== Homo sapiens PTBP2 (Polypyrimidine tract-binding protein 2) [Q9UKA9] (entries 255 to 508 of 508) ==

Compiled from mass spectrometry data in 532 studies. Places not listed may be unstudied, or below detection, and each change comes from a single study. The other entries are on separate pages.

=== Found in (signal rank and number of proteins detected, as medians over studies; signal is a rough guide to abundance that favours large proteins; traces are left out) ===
• kidney cortex [no. 3500 of 6200 (1 study)]
• substantia nigra [no. 3200 of 5000 (2 studies, 3000 to 3300)]
• perirhinal cortex [no. 3100 of 4900 (1 study)]
• naive pluripotent stem cells [no. 3000 of 4300 (1 study)]
• A549 cells [no. 3900 of 7400 (13 studies, middle half 2000 to 5200)]
• kidney [no. 3000 of 4500 (1 study)]
• MAST109 cells [no. 4300 of 8700 (1 study)]
• NALM-6 cells [no. 4100 of 8100 (1 study)]
• PANC-1 cells [no. 4000 of 7800 (3 studies, 3100 to 5200)]
• Flp-In T-REx 293 cells [no. 4200 of 8300 (1 study)]
• PEO1 cells [no. 3700 of 6300 (1 study)]
• lung [no. 4200 of 8300 (2 studies, 2600 to 5800)]
• patient-derived tumoroids [no. 3800 of 6600 (1 study)]
• sperm [no. 3300 of 5000 (3 studies, 2000 to 4800)]
• MDA-MB-231-LM2 cells [no. 3500 of 5600 (1 study)]
• DLD-1 cells [no. 4500 of 8900 (3 studies, 1500 to 6200)]
• LM2 cells [no. 4100 of 7400 (1 study)]
• Ewing sarcoma xenograft tumors (Homo sapiens with Mus musculus) [no. 3600 of 5600 (1 study)]
• Burkitt lymphoma tumor [no. 3300 of 4900 (1 study)]
• AMO-1 cells [no. 3500 of 5300 (1 study)]
• Mast97 cells [no. 4500 of 8700 (1 study)]
• SK-BR-3 cells [no. 3700 of 5600 (1 study)]
• SW1463 cells [no. 4600 of 8600 (1 study)]
• renal proximal tubular epithelial cells (Homo sapiens with BK polyomavirus) [no. 4400 of 7500 (1 study)]
• SEM cells [no. 4500 of 8100 (1 study)]
• Jurkat cells [no. 4300 of 7500 (9 studies, middle half 1500 to 4400)]
• iPSC-derived endothelial cells [no. 4100 of 6700 (1 study)]
• PNT1A cells [no. 3700 of 5300 (1 study)]
• HCT116 cells [no. 4700 of 8700 (5 studies, 660 to 6400)]
• CA1 region of hippocampus [no. 3700 of 5300 (1 study)]
• renal proximal tubular epithelial cells [no. 4400 of 7500 (1 study)]
• iPSC-derived macrophages [no. 5000 of 9100 (1 study)]
• A549 cells (Homo sapiens with Influenza A virus) [no. 4900 of 8800 (2 studies, 4700 to 5100)]
• osteosarcoma cells [no. 4400 of 7100 (1 study)]
• left ventricle [no. 4100 of 6200 (3 studies, 2000 to 4300)]
• MEL202 R625G-DEG cells [no. 4700 of 7900 (1 study)]
• iPSC-derived astrocytes (Homo sapiens with JC polyomavirus) [no. 4600 of 7600 (1 study)]
• A549-ACE2 cells (Homo sapiens with Severe acute respiratory syndrome coronavirus 2) [no. 4400 of 6300 (1 study)]
• MIA PaCa-2 cells [no. 5100 of 8600 (1 study)]
• LNCaP AI cells [no. 4600 of 6700 (1 study)]
• A549-ACE2 cells [no. 4400 of 6300 (1 study)]
• kidney tubulointerstitium [no. 4600 of 6800 (1 study)]
• HT-1080 cells [no. 5000 of 8200 (1 study)]
• MDA-MB-468 cells [no. 4600 of 6700 (3 studies, 3400 to 5100)]
• LNCaP cells [no. 4700 of 6700 (3 studies, 2500 to 5100)]
• BT-549 cells [no. 4800 of 7000 (1 study)]
• cultured breast cell line [no. 4800 of 6900 (1 study)]
• H441 cells [no. 5100 of 7700 (2 studies, 4900 to 5300)]
• gastric cancer cell lines [no. 5100 of 7500 (1 study)]
• SNU-C5 cells [no. 5300 of 8000 (1 study)]
• SNU-C5 cells (Homo sapiens with Escherichia coli) [no. 5700 of 9100 (1 study)]
• Merkel cell carcinoma xenograft tumor (Homo sapiens with Mus musculus) [no. 6700 of 11000 (1 study)]
• kidney tubular epithelial cells [no. 6400 of 9200 (1 study)]
• lymphoma cell lines [no. 6300 of 9100 (1 study)]
• SK-MEL-28 cells [no. 7100 of 11000 (1 study)]

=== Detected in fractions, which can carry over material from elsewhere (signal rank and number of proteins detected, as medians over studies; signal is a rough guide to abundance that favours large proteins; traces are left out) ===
• fetal cortex cerebroids, soluble ECM fraction [no. 130 of 2800 (1 study)]
• cerebral cortex, sarkosyl-insoluble fraction [no. 120 of 1800 (1 study)]
• U2OS cells, chromatin [no. 320 of 3600 (2 studies, 280 to 370)]
• glioblastoma cells, mitochondria-associated membranes [no. 490 of 7500 (1 study)]
• foreskin fibroblasts, nucleus [no. 410 of 4500 (1 study)]
• frontal cortex, sarkosyl-insoluble fraction [no. 320 of 2100 (1 study)]
• HEK293F cells, nucleus [no. 510 of 5100 (1 study)]
• HEK293 cells, chromatin [no. 560 of 4500 (1 study)]
• HAP1 cells, nucleus [no. 390 of 2100 (1 study)]
• NCCIT cells, membranes [no. 500 of 3400 (1 study)]
• HEK293 cells, Sarkosyl-soluble fraction [no. 530 of 3300 (1 study)]
• fetal cortex cerebroids, cellular CHAPS-soluble fraction [no. 500 of 2700 (1 study)]
• rhabdomyosarcoma cells, membranes [no. 720 of 4500 (1 study)]
• HD-MB03 cells, nucleus [no. 530 of 2200 (1 study)]
• fetal cortex cerebroids, insoluble extracellular matrix fraction [no. 600 of 2500 (1 study)]
• brain microvascular endothelial cells, extracellular vesicles [no. 690 of 2900 (1 study)]
• HEK293T cells, microsomes [no. 1200 of 6400 (1 study)]
• HEK293 cells, nucleoplasm [no. 1100 of 4000 (1 study)]
• foreskin fibroblasts, cytoplasm [no. 1300 of 5900 (1 study)]
• retina, RIPA buffer extract [no. 1200 of 4600 (1 study)]
• angular gyrus, sarkosyl-insoluble fraction [no. 1600 of 7500 (1 study)]
• kidney organoids, cellular fraction [no. 1200 of 4100 (1 study)]
• naive pluripotent stem cells, chromatin [no. 1500 of 5600 (1 study)]
• HEK293F cells, cytoplasm [no. 1600 of 5700 (1 study)]

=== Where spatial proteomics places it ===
• nucleus [U2OS cells, NCI-H1568 cells, NCI-H1975 cells, NCI-H2009 cells, NCI-H727 cells, Flp-In 293 cells, HEK293 cells]

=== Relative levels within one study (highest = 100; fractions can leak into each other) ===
• bone cancer cell lines 100, soft tissue cancer cell lines 84, ovary cancer cell lines 43, endometrium cancer cell lines 34, down to biliary tract cancer cell lines 12
• HCC1569 cells 100, HCC1187 cells 52, BT-549 cells 35, HCC1937 cells 32, down to SK-BR-3 cells 23
• MDA-MB-157 cells 100, SUM149PT cells 70, MCF7 cells 65, CAL-51 cells 59, down to HCC1419 cells 32
• cortical neurons 100, neural progenitor cells 43, induced pluripotent stem cells 14
• embryoid bodies 100, induced pluripotent stem cells 65, foreskin fibroblasts 14
• induced pluripotent stem cells 100, RKO cells 29, HT-29 cells 23
• embryoid bodies 100, embryonic stem cells 98, foreskin fibroblasts 48
• embryonic stem cells 100, embryoid bodies 76, foreskin fibroblasts 43
• RPMI-7951 cells 100, A375 cells 35, SK-MEL-3 cells 23, SH-4 cells 10, down to SK-MEL-1 cells 7
• KYSE-270 cells 100, TT cells 78, SU.86.86 cells 39
• embryonic stem cells 100
• cerebral cortex 100, striatum 81, lateral ganglionic eminence 78, subplate 73, down to spinal cord 32
• induced pluripotent stem cells 100, HUVEC 16, iPSC-derived endothelial cells 3
• HEK293T cells 100, Jurkat cells 57, SK-N-AS cells 46, CAL-33 cells 11
• vertebra 100, skull 57, pelvis 41
• HEK293T cells 100, U2OS cells 77, RPE1 cells 29, HCT116 cells 15
• HLE cells 100, PLC/PRF/5 cells 70, HLF cells 66, SNU-387 cells 44, down to HepG2 cells 9
• HPAC cells 100, SW1990 cells 3, AsPC-1 cells 3, PANC-1 cells 2, down to MIA PaCa-2 cells 1
• U2OS cells 100, GAMG cells 64, RKO cells 45, HEK293 cells 37, down to MCF7 cells 2
• HLE cells 100, PH5CH-LTm cells 76, PLC/PRF/5 cells 70, HLF cells 65, down to HepG2 cells 9
• GIN8 cells 100, GIN28 cells 46, astrocytes 20
• IGROV1 cells 100, A2780 cells 71, ES-2 cells 63, SK-OV-3 cells 61, down to CaOV3 cells 31
• fractions of neural stem cells: nucleus 100, whole 19, cytosol 14
• MOLM-16 cells 100, NOMO-1 cells 34, K562 cells 34
• fractions of HEK293T cells: whole 100, microsomes 88, REEP5-positive ER membrane vesicles 29
• fractions of HEK293T cells: whole 100, microsomes 76, SEC61b-positive ER membrane vesicles 12

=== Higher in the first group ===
• human A549 lung adenocarcinoma cells pre-treated with interferon alpha | RTCB knockout vs non-targeting control, both pre-treated with interferon alpha | quantified only in RTCB KO (n=4)
• high-abundance-protein-depleted serum from adult humans | COVID-19 patients vs healthy controls | 1.4-fold (n=7)
• primary human brain microvascular endothelial cells | paraquat (100 µM, 24 h) vs untreated | 5.6-fold (n=3)
• human cerebral organoids derived from stem cells | day 43 vs day 0 of differentiation | 1.4-fold (n=4)
• cortical neurons differentiated from human induced pluripotent stem cells vs neural progenitor cells differentiated from human induced pluripotent stem cells | neurons vs neural progenitor cells | 2.2-fold (n=6)
• 10-week cortical organoids differentiated from human induced pluripotent stem cells vs human induced pluripotent stem cells (UCLiOO017-A-1 line) | cortical organoids (IDMA medium) vs undifferentiated iPSCs | 1.8-fold (n=3)
• human neural stem cells differentiated in culture for 14 days vs human neural stem cells in culture | 14 days of differentiation (PBS) vs undifferentiated | 2.8-fold (n=3)
• human neocortex-derived neuroepithelial stem cell cultures | 90 days of differentiation vs undifferentiated stem cells | 2.2-fold (n=3)
• embryoid bodies differentiated from human hi12 iPSCs vs human hi12 induced pluripotent stem cells | embryoid bodies vs iPSCs | 1.5-fold (n=3)
• laser-microdissected epithelial cells from human fallopian tube lesions and high-grade serous carcinoma | invasive carcinoma vs FOXJ1-negative epithelium | 3.6-fold (n=6)
• human HCT-116 colon cancer cells | CB039 (24 h) vs DMSO | 1.7-fold (n=4)
• human HCT116 cells with auxin-inducible degron-tagged UPF1 | auxin-induced UPF1 depletion (6 h) vs DMSO | 2.1-fold (n=4)
• human HCT116 cells with auxin-inducible degron-tagged UPF1 | auxin-induced UPF1 depletion (12 h) vs DMSO | 4.8-fold (n=3)
• human HCT116 cells with auxin-inducible degron-tagged UPF1 | auxin-induced UPF1 depletion (15 h) vs DMSO | 3.5-fold (n=5)
• human HCT116 cells with auxin-inducible degron-tagged UPF1 | auxin-induced UPF1 depletion (18 h) vs DMSO | 3.2-fold (n=5)
• human HCT116 cells with auxin-inducible degron-tagged UPF1 | auxin-induced UPF1 depletion (24 h) vs DMSO | 3.1-fold (n=4)
• human HCT116 cells | indisulam (24 h) vs DMSO | 2.1-fold (n=6)
• human FreeStyle 293-F (HEK293) suspension cells | AAV5 triple transfection (72 h) vs mock transfection | 2.9-fold (n=3)
• human Flp-In T-REx HEK293 cells inducibly expressing V5-FLAG-tagged GCase or empty vector | E326K GCase overexpression vs empty vector | 2.3-fold (n=2)
• human Flp-In T-REx HEK293 cells inducibly expressing V5-FLAG-tagged GCase or empty vector | L444P GCase overexpression vs empty vector | 2.3-fold (n=2)
• human HMC3 microglial cells | Torin2 (24 h) vs DMSO | 1.8-fold (n=3)
• human HT-1080 fibrosarcoma cells | miR-940 overexpression vs control pre-miR transfection | 3.8-fold (n=4)
• polysomes isolated from human Huh7 cells | poliovirus (3 h) vs mock | 4.3-fold (n=3)
• polysomes isolated from human Huh7 cells | poliovirus (4 h) vs mock | 27-fold (n=3)
• H9 human embryonic stem cells differentiating into induced neurons by NGN2 induction | day 12 vs day 0 of neuronal differentiation | 1.7-fold (n=2)
• human iPSC-derived NGN2-induced glial-free excitatory neurons (igNeurons) differentiated from iPSCs | 9 days of differentiation vs undifferentiated iPSCs | 1.8-fold (n=3)
• human KOLF2.1J iPSCs differentiated into neurons in culture | day 14 of neuronal differentiation vs undifferentiated iPSCs | 1.6-fold (n=5)
• human KOLF2.1J iPSCs differentiated into neurons in culture | day 21 of neuronal differentiation vs undifferentiated iPSCs | 1.5-fold (n=5)
• human NGN3-inducible iPSC-derived neurons (NGN3m line) differentiated in culture | day 3 vs day 0 of doxycycline-induced NGN3 differentiation | 1.5-fold (n=3)
• kidney organoids differentiated from human induced pluripotent stem cells | day 34 vs day 22 of differentiation | 4-fold (n=3)
• immortalized human KM155C25 skeletal muscle satellite cells | differentiation day 1 (24 h) vs proliferating myoblasts (day -1) | 1.6-fold (n=3)
• immortalized human KM155C25 skeletal muscle satellite cells | differentiation day 2 (48 h) vs proliferating myoblasts (day -1) | 1.4-fold (n=3)
• immortalized human KM155C25 skeletal muscle satellite cells | differentiation day 3 (72 h) vs proliferating myoblasts (day -1) | 1.3-fold (n=3)
• immortalized human KM155C25 skeletal muscle satellite cells | differentiation day 4 (96 h) vs proliferating myoblasts (day -1) | 1.4-fold (n=3)
• human LUHMES cells differentiated towards neurons in culture | day 15 of differentiation vs day 0, wild type | 1.5-fold (n=3)
• human MEG-01 megakaryoblastic cells | wild-type FLI1 overexpression vs empty vector | 1.5-fold (n=4)
• neural progenitor cells differentiated from human induced pluripotent stem cells vs human induced pluripotent stem cells | neural progenitor cells vs pluripotent stem cells | 2.8-fold (n=6)
• 3D neural stem cell spheroids derived from human SBAD2 iPSCs by neural induction vs human SBAD2 induced pluripotent stem cells | day 21 neural stem cells vs day 0 iPSCs | 2.5-fold (n=5)
• human PSN1 pancreatic cancer cells | JNJ-64619178 plus indisulam (96 h) vs DMSO | 2.9-fold (n=8)
• human RD embryonal rhabdomyosarcoma cells | STAU1 knockdown vs control | 1.8-fold (n=3)
• human SK-N-BE2 neuroblastoma cells | VZV infection (22 h) vs uninfected | quantified only in VZV 22 h (n=4)
• human pluripotent stem cells differentiating into cerebral organoids | 8 days vs 0 min of differentiation | 1.5-fold (n=4)
• human SW620 colorectal adenocarcinoma cells | Pladienolide B (1.5 nM, 48 h) vs untreated | 1.8-fold (n=3)
• human U-2 OS osteosarcoma cells | 32 °C vs 37 °C in non-silencing control cells | 1.7-fold (n=4)
• chromatin fraction of human U2OS cells | H2O2 (60 min) vs untreated | 2.1-fold (n=4)
• human WaGa Merkel cell carcinoma cells | TA shRNA knockdown vs no knockdown, both with doxycycline for 9 days | quantified only in TA knockdown (n=3)

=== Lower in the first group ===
• human A1847 ovarian cancer cells | dBET6-resistant vs parental | 1.6-fold (n=4)
• human A549 lung carcinoma cells | cisplatin vs dimethylformamide vehicle | 1.7-fold (n=5)
• human ASC/TERT1 adipose-derived mesenchymal stem cells carrying an empty vector | osteogenic induction for 14 days vs growth medium (day 0), mock control cells | 4.4-fold (n=3)
• cultured human cells | FBL knockdown vs scrambled control, 96 h | 1.4-fold (n=3)
• embryoid bodies differentiated from human HS980 embryonic stem cells vs human HS980 embryonic stem cells | embryoid body differentiation vs undifferentiated stem cells | 1.3-fold (n=3)
• human EW-7 Ewing sarcoma cells with doxycycline-inducible EWSR1-FLI1 shRNA | doxycycline-induced EWSR1-FLI1 knockdown vs untreated | 2.1-fold (n=3)
• human HAP1 cells | NAA30 knockout vs wild type | 4.6-fold (n=4)
• human HAP1 cells | NAA35 knockout vs wild type | 5.3-fold (n=4)
• human HCC827 lung adenocarcinoma cells | gefitinib-resistant HCC827/GR vs parental HCC827 | 1.6-fold (n=3)
• human HEK293 cells | MRPS27 knockout vs wild type | 2.5-fold (n=4)
• human HEK293 cells grown on galactose medium | HA-tagged Orf9b expression vs mock, in wild-type cells | 2.9-fold (n=4)
• mitoplasts from human HEK293 cells | ATPAF1, ATPAF2 and FMC1 triple knockout vs wild type | 4-fold (n=2)
• human HEK293T cells | chronic heat stress 39 °C for 4 days vs 37 °C, wild type | 1.9-fold (n=3)
• human HEK293T cells | chronic heat stress 39 °C for 4 days vs 37 °C, Hsp90α knockout | 1.9-fold (n=3)
• human HEK293T cells | chronic heat stress 39 °C for 4 days vs 37 °C, Hsp90β knockout | 1.8-fold (n=3)
• human HEK293T cells | NDUFB10 knockout vs wild type | 1.8-fold (n=3)
• human HEK293T cells | NDUFS2 knockout vs wild type | 1.7-fold (n=3)
• human HEK293T cells | MG132 vs DMSO in complete medium | 1.7-fold (n=4)
• human HEK293T cells | MG132 vs DMSO in cysteine-free medium | 1.6-fold (n=4)
• human HT-1080 cells | PSTK knockout vs wild type, both treated with BSO | 1.5-fold (n=5)
• human Huh7 hepatoma cells | MERS-CoV infection (24 h) vs mock | 1.4-fold (n=3)
• human Huh7.5 hepatoma cells transduced with lentivirus | Zika virus infection vs mock, in empty-vector control cells | 1.9-fold (n=4)
• human IMR-32 neuroblastoma cells stably transduced with shRNA lentivirus | PHLDA1 silencing vs control shRNA | 1.6-fold (n=5)
• proliferative early-passage human IMR90 lung fibroblasts | Inflachromene (5 days) vs untreated | 1.8-fold (n=3)
• induced hepatocytes differentiated from human iPSCs in culture vs human induced pluripotent stem cells | induced hepatocytes vs iPSCs, both control | quantified only in iPSC control (n=5)
• H9 human embryonic stem cells differentiating into induced neurons by NGN2 induction | day 2 vs day 0 of neuronal differentiation | 1.6-fold (n=2)
• human H9 embryonic stem cell-derived induced neurons at day 20 of differentiation | ATG12 knockout vs wild type | 1.3-fold (n=4)
• human iPSC-derived cells carrying doxycycline-inducible NGN2, cultured feeder-free | day 7 of neuronal induction vs undifferentiated iPSCs | 2.8-fold (n=3)
• human iPSC-derived cells carrying doxycycline-inducible NGN2, cultured feeder-free | day 14 of neuronal induction vs undifferentiated iPSCs | 1.6-fold (n=3)
• human iPSC-derived endothelial cells vs human induced pluripotent stem cells | iPSC-derived endothelial cells (day 21) vs undifferentiated iPSCs | 26-fold (n=3)
• human induced pluripotent stem cells differentiated into keratinocytes in culture | day 17 of differentiation vs day 0 | 21-fold (n=5)
• human Ff-I01 iPSCs differentiated into hepatocyte-like cells in 2D culture | day 4 of differentiation vs day 0 iPSCs | 2.3-fold (n=2)
• human Ff-I01 iPSCs differentiated into hepatocyte-like cells in 2D culture | day 7 of differentiation vs day 0 iPSCs | 1.8-fold (n=3)
• human Ff-I01 iPSCs differentiated into hepatocyte-like cells in 2D culture | day 9 of differentiation vs day 0 iPSCs | 2.2-fold (n=3)
• human Ff-I01 iPSCs differentiated into hepatocyte-like cells in 2D culture | day 11 of differentiation vs day 0 iPSCs | 4.3-fold (n=3); this study has 3 more such comparisons
• human JeKo-1 mantle cell lymphoma cells with CRISPR activation | CTL019 CAR-T cells (3 days) vs no CAR-T cells, non-targeting control | 1.5-fold (n=3)
• human KM-12 colorectal cancer cells | 100 nM CG-428 (2 h) vs DMSO | 2.1-fold (n=3)
• human LM3 hepatocellular carcinoma cells | MALAT1 knockdown vs negative control | 2.3-fold (n=3)
• human MDA-MB-231 breast cancer cells | palbociclib (7 days) vs DMSO, in serum-containing medium | 1.6-fold (n=2)
• human OCI-Ly8 diffuse large B cell lymphoma cells | DOT1L inhibitor plus EZH2 inhibitor vs DMSO | 1.5-fold (n=4)
• human OVCAR3 ovarian cancer cells | wheldone (1 µM, 24 h) vs DMSO | 1.5-fold (n=3)
• human PANC-1 pancreatic cancer cells | RMC-7977 (168 h) vs DMSO | 2-fold (n=3)
• pancreatic cells differentiated in vitro from human embryonic stem cell line HUES8 | day 59 duct-like organoids vs day 13 pancreatic progenitors | 5.8-fold (n=3)
• human PaTu-8902 pancreatic cancer cells | 500 nM brequinar (7 days) vs DMSO | 1.7-fold (n=3)
• human PaTu-8902 pancreatic cancer cells | 5 uM brequinar (7 days) vs DMSO | 1.7-fold (n=3)
• conditioned medium of placenta-derived mesenchymal stromal cells from human donors | IL-1β priming vs unprimed | 1.7-fold (n=3)
• human ReNcell neural stem cells differentiated into neurons | day 18 vs day 0 of neuronal induction, 2D culture | 1.4-fold (n=2)
• human SEM B-cell acute lymphoblastic leukemia cells carrying an auxin-inducible degron on CTCF | CTCF degradation by IAA (48 h) vs untreated | 1.4-fold (n=3)
• in vitro differentiated human SGBS adipocytes | 10 µM TBBPA vs DMSO (8 days) | 1.9-fold (n=4)
• in vitro differentiated human SGBS adipocytes | 10 µM TCBPA vs DMSO (8 days) | 1.9-fold (n=4)
• human SH-SY5Y neuroblastoma cells | differentiated vs undifferentiated, wild type | 2.3-fold (n=3)
• human SH-SY5Y neuroblastoma cells | FT671 vs DMSO, undifferentiated | 1.5-fold (n=3)
• human SH-SY5Y neuroblastoma cells | retinoic acid then retinoic acid plus TPA in 10% FBS for 6 days vs undifferentiated | 1.7-fold (n=3)
• human SH-SY5Y neuroblastoma cells | retinoic acid in 3% FBS for 6 days vs undifferentiated | 1.5-fold (n=3)
• human SH-SY5Y neuroblastoma cells | retinoic acid then retinoic acid plus TPA in 3% FBS for 6 days vs undifferentiated | 1.7-fold (n=3)
• human SH-SY5Y neuroblastoma cells | differentiation for 10 days vs undifferentiated, wild type | 2.5-fold (n=3)
• formalin-fixed paraffin-embedded soft tissue sarcoma tumours from patients | leiomyosarcoma vs undifferentiated pleomorphic sarcoma | 1.6-fold (n=10)
• human SUM159 breast cancer cells | MZ1-resistant vs parental | 1.8-fold (n=4)
• human SW620 colorectal adenocarcinoma cells vs human SW480 colorectal adenocarcinoma cells | SW620 vs SW480 cells | 2.6-fold (n=3)
• XRNAX interphase extracts from KSHV-infected human TREx-BCBL1-RTA cells | lytic reactivation vs latent, both UV-crosslinked | 2.5-fold (n=2)
• human U-2 OS osteosarcoma cells | CPSF6 knockdown vs non-silencing control, both at 37 °C | quantified only in control 37 °C (n=4)
• human U-2 OS osteosarcoma cells | CPSF6 knockdown vs non-silencing control, both at 32 °C | 1.8-fold (n=4)
• human UM-Chor1 chordoma cells expressing Cas9 | TBXT-inhibiting DARPin D4 vs control DARPin E3_5, both with IGFBP3 knockout | 2.3-fold (n=3)

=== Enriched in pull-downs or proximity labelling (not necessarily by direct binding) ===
• RIME pull-downs from human 42D enzalutamide-resistant prostate cancer cells | ARNTL pull-down vs IgG, enzalutamide-resistant 42D cells | 2.4-fold (n=4)
• RNA pull-downs from nuclear extract of human cultured cells | modified AMANZI A RNA pull-down vs sense control RNA pull-down | quantified only in AMANZI A modified (n=3)
• RNA pull-downs from nuclear extract of human cultured cells | unmodified AMANZI A RNA pull-down vs sense control RNA pull-down | quantified only in AMANZI A unmodified (n=3)
• RNA pull-downs from nuclear extract of human cultured cells | AMANZI G RNA pull-down vs sense control RNA pull-down | quantified only in AMANZI G (n=3)
• anti-HA pull-downs from formaldehyde-crosslinked human HAP1 cells | SRBD1-HA pull-down vs parental cells without HA tag | 2.4-fold (n=4)
• anti-FLAG pull-downs from human HEK293T cells | FLAG-TTC30A pull-down vs untagged Cas9 control pull-down | quantified only in FLAG-TTC30A (n=6)
• anti-GFP pull-downs from human HEK293T cells expressing EGFP-RBM10 vs anti-GFP pull-downs from human HEK293T cells expressing EGFP | EGFP-RBM10 pull-down vs EGFP alone, both untreated | quantified only in RBM10 untreated (n=3)
• anti-His pull-downs from human HEK293T Flp-In T-REx cells after DSP cross-linking and digitonin lysis | AFG3L2-His pull-down vs cells without His-tagged bait | 5-fold (n=4)
• anti-His pull-downs from human HEK293T Flp-In T-REx cells after DSP cross-linking and digitonin lysis | AFG3L2 E408Q-His pull-down vs cells without His-tagged bait | 4.1-fold (n=4)
• eRIC RNA-binding protein captures from nuclear fractions of human HuH7 cells | UV crosslinked vs no UV | 4-fold (n=3)
• eRIC RNA-binding protein captures from nuclear fractions of human HuH7 cells | UV crosslinked vs no UV, both after 100 uM arsenite for 1 h | 3.4-fold (n=3)
• RNA-binding protein eRIC pull-downs from cultured patient-derived human osteosarcoma cells | UV crosslinked vs non-crosslinked | 3-fold (n=8)

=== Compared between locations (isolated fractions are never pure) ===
• guanidine-HCl extracts of thoracic aortic aneurysm tissue from patients | heparin cation exchange peak vs protein extract | quantified only in CEX heparin peak (n=4)
• Homo sapiens CD4+ T cells | nucleus vs cytosol, resting cells | 5.4-fold higher (n=3)
• Homo sapiens cultured cells | nucleus vs cytoplasm in mock-infected cells | 30-fold higher (n=4)
• Homo sapiens | embryonic stem cells vs foreskin fibroblasts | quantified only in hESCs (n=3)
• Homo sapiens | fibroblasts vs embryonic stem cells | 7.8-fold lower (n=3)
• Homo sapiens | fibroblasts vs iPSCs | 4.5-fold lower (n=3)
• Homo sapiens | foreskin fibroblasts vs H9 embryonic stem cells | 2.1-fold lower (n=3)
• Homo sapiens | foreskin fibroblasts vs HS980 embryonic stem cells | 2.3-fold lower (n=3)
• Homo sapiens foreskin fibroblasts | nuclear vs cytoplasmic fraction, mock-infected | 4.8-fold higher (n=3)
• Homo sapiens HEK293F cells | nuclear fraction vs cytoplasmic fraction | 4.6-fold higher (n=4)
• Homo sapiens | HepG2 cells vs PH5CH hepatocytes | 3-fold lower (n=3)
• Homo sapiens | HLE cells vs PH5CH hepatocytes | 2.9-fold higher (n=3)
• Homo sapiens | HT-29 cells vs iPSCs | 4.3-fold lower (n=3)
• Homo sapiens | HUVECs vs iPSCs | 6.3-fold lower (n=3)
• Homo sapiens | hiPS cells vs HEK293 cells, both carrying inducible KRAB-dCas9 | 7.1-fold higher (n=3)
• Homo sapiens iPSC-derived cortical neurons | neurites vs somata, wild-type ZNF804A | 1.9-fold lower (n=5)
• Homo sapiens | KURAMOCHI vs CAOV3 cells | 1.8-fold higher (n=6)
• human neural stem cells | nucleus vs whole cell input | 5.1-fold higher (n=4)
• human neural stem cells | nucleus vs cytosol | 7.3-fold higher (n=4)
• Homo sapiens | hSYN1::dTomato+ neurons vs SOX2::EGFP+ progenitors at day 90 | 1.5-fold higher (n=3)
• Homo sapiens | hSYN1::dTomato+ neurons vs SOX2::EGFP+ progenitors at day 120 | 1.7-fold higher (n=3)
• Homo sapiens | islets vs exocrine tissue, non-pregnant | 1.9-fold higher (n=6)
• Homo sapiens | RKO cells vs iPSCs | 3.4-fold lower (n=3)
• Homo sapiens | skull vs vertebra | 1.8-fold lower (n=15)
• formalin-fixed paraffin-embedded mid-gestation human fetal brain tissue (14-16 gestational weeks) | spinal cord vs cerebral cortex | 3.3-fold lower (n=6)

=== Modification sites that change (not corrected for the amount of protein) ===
• K486 acetylation (Q9UKA9): human HAP1 cells | HDAC3 knockout with catalytically inactive HDAC3 vs wild type | 1.5-fold lower (n=3)
• S308 phosphorylation (Q9UKA9): human PANC-1 pancreatic carcinoma cells | vvDD-IL2 vaccinia virus infection vs mock | 1.4-fold lower (n=4)